CD5 interaction partners in mouse CD4+ T cells after 120 s of CD3 and CD4 cross-linking

Mouse CD4+ T cells expressing endogenous CD5 fused to a C-terminal One-Strep-tag were activated in culture for two days, expanded briefly in IL-2, and then stimulated for two minutes by cross-linking anti-CD3 and anti-CD4 antibodies. CD5 and its associated proteins were purified on Strep-Tactin beads and eluted with biotin. Wild-type cells without the tag went through the same steps to provide a background control. CD5 is a co-receptor that restrains T cell receptor signalling.

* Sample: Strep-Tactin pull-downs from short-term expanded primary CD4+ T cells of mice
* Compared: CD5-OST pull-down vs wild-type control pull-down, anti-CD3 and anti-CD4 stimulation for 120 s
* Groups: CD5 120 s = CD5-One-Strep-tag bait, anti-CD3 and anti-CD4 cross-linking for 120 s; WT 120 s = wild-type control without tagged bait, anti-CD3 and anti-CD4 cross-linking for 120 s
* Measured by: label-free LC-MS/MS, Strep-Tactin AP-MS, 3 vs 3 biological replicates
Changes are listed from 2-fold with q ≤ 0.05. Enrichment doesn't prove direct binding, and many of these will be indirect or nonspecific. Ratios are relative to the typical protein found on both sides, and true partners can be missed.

Of 699 proteins tested, 138 were enriched.

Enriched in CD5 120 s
T-cell surface glycoprotein CD5 (Cd5): 700x, 3/3 agree, q=0.0002; Importin-5 (Ipo5): 160x, 3/3 agree, q=0.0002; Ubiquitin-associated and SH3 domain-containing protein A (Ubash3a): 160x, 3/3 agree, q=0.004; Importin-7 (Ipo7): 130x, 3/3 agree, q=0.0006; Cullin-associated NEDD8-dissociated protein 1 (Cand1): 99x, 3/3 agree, q=0.0002; Exportin-2 (Cse1l): 95x, 3/3 agree, q=0.0002; Sorting nexin-1 (Snx1): 52x, 3/3 agree, q=0.0003; Transportin-1 (Tnpo1): 45x, 3/3 agree, q=0.004; Dolichyl-diphosphooligosaccharide--protein glycosyltransferase subunit 2 (Rpn2): 37x, 3/3 agree, q=0.003; Eukaryotic translation initiation factor 4 gamma 2 (Eif4g2): 34x, 3/3 agree, q=0.006; Proteasome adapter and scaffold protein ECM29 (Ecpas): 33x, 3/3 agree, q=0.004; Exportin-1 (Xpo1): 31x, 3/3 agree, q=0.006; Golgin subfamily A member 7 (Golga7): 19x, 3/3 agree, q=0.007; Thioredoxin-related transmembrane protein 1 (Tmx1): 16x, 3/3 agree, q=0.006; Type II inositol 3,4-bisphosphate 4-phosphatase (Inpp4b): 16x, 3/3 agree, q=0.01; Uridine 5'-monophosphate synthase (Umps): 15x, 3/3 agree, q=0.01.
Cytochrome c oxidase subunit 4 isoform 1, mitochondrial (Cox4i1): 13x, 3/3 agree, q=0.02; Leucine-rich PPR motif-containing protein, mitochondrial (Lrpprc): 13x, 3/3 agree, q=0.006; Heat shock protein 75 kDa, mitochondrial (Trap1): 13x, 3/3 agree, q=0.01; Importin subunit beta-1 (Kpnb1): 13x, 3/3 agree, q=0.006; Trifunctional enzyme subunit alpha, mitochondrial (Hadha): 12x, 3/3 agree, q=0.007; Ankyrin repeat domain-containing protein 13A (Ankrd13a): 11x, 3/3 agree, q=0.04; 26S proteasome non-ATPase regulatory subunit 5 (Psmd5): 11x, 3/3 agree, q=0.01; Formin-like protein 1 (Fmnl1): 10x, 3/3 agree, q=0.006; Calnexin (Canx): 9.8x, 3/3 agree, q=0.02; Malectin (Mlec): 9.1x, 3/3 agree, q=0.003; Coatomer subunit alpha (Copa): 8.7x, 3/3 agree, q=0.02; Antigen peptide transporter 2 (Tap2): 8.2x, 3/3 agree, q=0.004; DnaJ homolog subfamily A member 2 (Dnaja2): 8.1x, 3/3 agree, q=0.006; Ras-related protein Rab-7a (Rab7a): 8.1x, 3/3 agree, q=0.01; Rap1 GTPase-GDP dissociation stimulator 1 (Rap1gds1): 8x, 3/3 agree, q=0.006; H-2 class I histocompatibility antigen, K-B alpha chain (H2-K1): 7.9x, 3/3 agree, q=0.04.
eIF5-mimic protein 2 (Bzw1): 7.6x, 3/3 agree, q=0.01; Signal transducer and activator of transcription 5A (Stat5a): 7.4x, 3/3 agree, q=0.02; Coatomer subunit beta (Copb1): 7.4x, 3/3 agree, q=0.01; Electrogenic aspartate/glutamate antiporter SLC25A12, mitochondrial (Slc25a12): 7x, 3/3 agree, q=0.007; DDB1- and CUL4-associated factor 8 (Dcaf8): 7x, 3/3 agree, q=0.04; Ubiquitin carboxyl-terminal hydrolase 5 (Usp5): 6.6x, 3/3 agree, q=0.04; AP-3 complex subunit beta-1 (Ap3b1): 6.5x, 3/3 agree, q=0.04; Stalled ribosome sensor GCN1 (Gcn1): 6.4x, 3/3 agree, q=0.03; Signal peptide peptidase (Hm13): 6.3x, 2/2 agree, q=0.04; Vesicular integral-membrane protein VIP36 (Lman2): 6.2x, 3/3 agree, q=0.02; Sarcoplasmic/endoplasmic reticulum calcium ATPase 2 (Atp2a2): 6x, 3/3 agree, q=0.02; Antigen peptide transporter 1 (Tap1): 6x, 3/3 agree, q=0.03; Sorting nexin-2 (Snx2): 5.8x, 3/3 agree, q=0.01; Sorting nexin-5 (Snx5): 5.8x, 3/3 agree, q=0.03; Serine/threonine-protein phosphatase 6 regulatory subunit 1 (Ppp6r1): 5.7x, 3/3 agree, q=0.02; Cytochrome c oxidase subunit 2 (COX2): 5.6x, 3/3 agree, q=0.02.
Ribonucleoprotein PTB-binding 1 (Raver1): 5.5x, 3/3 agree, q=0.03; T-cell-specific guanine nucleotide triphosphate-binding protein 1 (Tgtp1/Tgtp2): 5.5x, 3/3 agree, q=0.03; Emerin (Emd): 5.4x, 3/3 agree, q=0.02; Sideroflexin-1 (Sfxn1): 5.4x, 3/3 agree, q=0.006; T-lymphocyte surface antigen Ly-9 (Ly9): 5.4x, 3/3 agree, q=0.02; Very-long-chain enoyl-CoA reductase (Tecr): 5.3x, 3/3 agree, q=0.02; DNA damage-binding protein 1 (Ddb1): 5.3x, 3/3 agree, q=0.004; Rho GTPase-activating protein 45 (Arhgap45): 5.3x, 3/3 agree, q=0.02; B-cell receptor-associated protein 31 (Bcap31): 5.1x, 3/3 agree, q=0.02; Programmed cell death protein 4 (Pdcd4): 5.1x, 3/3 agree, q=0.006; Serine/threonine-protein phosphatase 2A 65 kDa regulatory subunit A alpha isoform (Ppp2r1a): 4.8x, 3/3 agree, q=0.004; Vesicle-trafficking protein SEC22b (Sec22b): 4.7x, 3/3 agree, q=0.007; Serine/threonine-protein phosphatase 6 regulatory ankyrin repeat subunit B (Ankrd44): 4.6x, 3/3 agree, q=0.02; Integrin alpha-L (Itgal): 4.5x, 3/3 agree, q=0.03; ADP/ATP translocase 2 (Slc25a5): 4.5x, 3/3 agree, q=0.007; Glomulin (Glmn): 4.4x, 3/3 agree, q=0.04.
Interferon-induced very large GTPase 1 (Gvin1): 4.3x, 3/3 agree, q=0.01; Ubiquitin carboxyl-terminal hydrolase 9X (Usp9x): 4.3x, 3/3 agree, q=0.02; RAS protein activator like-3 (Rasal3): 4.3x, 3/3 agree, q=0.02; Leukosialin (Spn): 4.3x, 3/3 agree, q=0.04; Stomatin-like protein 2, mitochondrial (Stoml2): 4.3x, 3/3 agree, q=0.04; Atlastin-3 (Atl3): 4.2x, 3/3 agree, q=0.02; ATP synthase peripheral stalk subunit d, mitochondrial (Atp5pd): 4.2x, 3/3 agree, q=0.02; CD48 antigen (Cd48): 4.2x, 3/3 agree, q=0.02; Guanine nucleotide-binding protein G(i) subunit alpha-3 (Gnai3): 4x, 3/3 agree, q=0.01; Diacylglycerol kinase alpha (Dgka): 4x, 3/3 agree, q=0.02; Ras-related protein Rab-2A (Rab2a): 4x, 3/3 agree, q=0.02; Immunity-related GTPase family M protein 1 (Irgm1): 4x, 3/3 agree, q=0.02; Coatomer subunit delta (Arcn1): 4x, 3/3 agree, q=0.03; Histone acetyltransferase type B catalytic subunit (Hat1): 4x, 3/3 agree, q=0.02; RAS guanyl-releasing protein 2 (Rasgrp2): 3.9x, 3/3 agree, q=0.03; Nuclear factor NF-kappa-B p105 subunit (Nfkb1): 3.8x, 3/3 agree, q=0.03.
Transmembrane emp24 domain-containing protein 10 (Tmed10): 3.7x, 3/3 agree, q=0.03; ATP-dependent 6-phosphofructokinase, platelet type (Pfkp): 3.7x, 3/3 agree, q=0.02; Cell division control protein 42 homolog (Cdc42): 3.7x, 3/3 agree, q=0.04; Talin-1 (Tln1): 3.7x, 3/3 agree, q=0.02; Protein transport protein Sec61 subunit alpha isoform 1 (Sec61a1): 3.6x, 3/3 agree, q=0.04; DnaJ homolog subfamily A member 1 (Dnaja1): 3.6x, 3/3 agree, q=0.04; Signal transducer and activator of transcription 3 (Stat3): 3.6x, 3/3 agree, q=0.03; Sodium/potassium-transporting ATPase subunit alpha-1 (Atp1a1): 3.6x, 3/3 agree, q=0.03; Importin subunit alpha-1 (Kpna2): 3.5x, 3/3 agree, q=0.02; Ras-related protein Rab-8A (Rab8a): 3.5x, 3/3 agree, q=0.02; Coatomer subunit gamma-1 (Copg1): 3.5x, 3/3 agree, q=0.04; Leucyl-cystinyl aminopeptidase (Lnpep): 3.5x, 3/3 agree, q=0.03; Delta(14)-sterol reductase LBR (Lbr): 3.4x, 3/3 agree, q=0.04; Ras-related protein Rab-1B (Rab1b): 3.3x, 3/3 agree, q=0.02; Solute carrier family 25 member 3 (Slc25a3): 3.2x, 3/3 agree, q=0.01; Dolichyl-diphosphooligosaccharide--protein glycosyltransferase subunit 1 (Rpn1): 3x, 3/3 agree, q=0.01.
UDP-glucose:glycoprotein glucosyltransferase 1 (Uggt1): 3x, 3/3 agree, q=0.04; Transmembrane emp24 domain-containing protein 5 (Tmed5): 3x, 3/3 agree, q=0.03; Cytochrome b5 (Cyb5a): 2.9x, 3/3 agree, q=0.04; Very long-chain specific acyl-CoA dehydrogenase, mitochondrial (Acadvl): 2.9x, 3/3 agree, q=0.03; Pachytene checkpoint protein 2 homolog (Trip13): 2.9x, 3/3 agree, q=0.02; Signal peptidase complex catalytic subunit SEC11A (Sec11a): 2.9x, 3/3 agree, q=0.04; Golgi-associated plant pathogenesis-related protein 1 (Glipr2): 2.9x, 3/3 agree, q=0.03; Monocarboxylate transporter 4 (Slc16a3): 2.9x, 3/3 agree, q=0.05; Trifunctional enzyme subunit beta, mitochondrial (Hadhb): 2.9x, 3/3 agree, q=0.03; Basigin (Bsg): 2.8x, 3/3 agree, q=0.03; Amino acid transporter heavy chain SLC3A2 (Slc3a2): 2.8x, 3/3 agree, q=0.04; Ras-related protein Rab-11B (Rab11b/Rab11a): 2.7x, 3/3 agree, q=0.02; Mitochondrial import inner membrane translocase subunit TIM50 (Timm50): 2.6x, 3/3 agree, q=0.03; Rho-related GTP-binding protein RhoG (Rhog): 2.6x, 3/3 agree, q=0.02; Immunity-related GTPase family M protein 3 (Igtp): 2.6x, 3/3 agree, q=0.02; Ran-specific GTPase-activating protein (Ranbp1): 2.4x, 3/3 agree, q=0.03.
Dynamin-2 (Dnm2): 2.4x, 3/3 agree, q=0.04; Ras-related protein Rab-8B (Rab8b): 2.3x, 3/3 agree, q=0.04; Tubulin beta-4B chain (Tubb4b): 2.3x, 3/3 agree, q=0.04; Receptor-type tyrosine-protein phosphatase C (Ptprc): 2.3x, 3/3 agree, q=0.02; Clathrin interactor 1 (Clint1): 2.1x, 3/3 agree, q=0.04; RuvB-like 2 (Ruvbl2): 2x, 3/3 agree, q=0.03.

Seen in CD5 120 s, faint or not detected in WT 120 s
Large proline-rich protein BAG6 (Bag6): 3/3 replicates; Importin-9 (Ipo9): 3/3 replicates; Golgi resident protein GCP60 (Acbd3): 3/3 replicates; Adhesion G protein-coupled receptor E5 (Adgre5): 3/3 replicates; Importin-11 (Ipo11): 3/3 replicates; Phosphatidylinositol-3-phosphatase SAC1 (Sacm1l): 3/3 replicates; Ataxin-10 (Atxn10): 3/3 replicates; Heme oxygenase 2 (Hmox2): 3/3 replicates; Interleukin-2 receptor subunit alpha (Il2ra): 3/3 replicates; Ras-related protein Rap-1A (Rap1a): 3/3 replicates; Exportin-5 (Xpo5): 3/3 replicates; Neurobeachin-like protein 2 (Nbeal2): 3/3 replicates; Pre-mRNA-splicing factor CWC22 homolog (Cwc22): 3/3 replicates; Rho guanine nucleotide exchange factor 6 (Arhgef6): 3/3 replicates; Cullin-2 (Cul2): 3/3 replicates; Serine/arginine repetitive matrix protein 2 (Srrm2): 3/3 replicates; D-beta-hydroxybutyrate dehydrogenase, mitochondrial (Bdh1): 3/3 replicates; Transportin-3 (Tnpo3): 3/3 replicates; Protein RER1 (Rer1): 3/3 replicates; RB1-inducible coiled-coil protein 1 (Rb1cc1): 3/3 replicates.

UBASH3A, a phosphatase that inhibits TCR signalling, is among the most enriched proteins alongside several importins. Endoplasmic reticulum proteins such as calnexin, malectin and the oligosaccharyltransferase subunit RPN2 are also enriched, which is consistent with the purification capturing CD5 during synthesis and folding.